Title: srsf9 – Serine/arginine-rich splicing factor 9 in Danio rerio

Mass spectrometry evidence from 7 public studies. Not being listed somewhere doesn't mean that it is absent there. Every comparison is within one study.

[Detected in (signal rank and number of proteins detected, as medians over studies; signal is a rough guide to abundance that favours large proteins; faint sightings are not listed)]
- PAC2 cells; no. 1100 of 6400 (1 study)
- liver; no. 1000 of 5200 (1 study)
- larva; no. 520 of 1300 (1 study)
- embryo; no. 1800 of 3800 (1 study)
- atrium; no. 2200 of 5300 (1 study)
- endothelial cells; no. 1400 of 2000 (1 study)
- ventricle; no. 2400 of 5000 (1 study)
- larval trunk; no. 4000 of 5700 (1 study)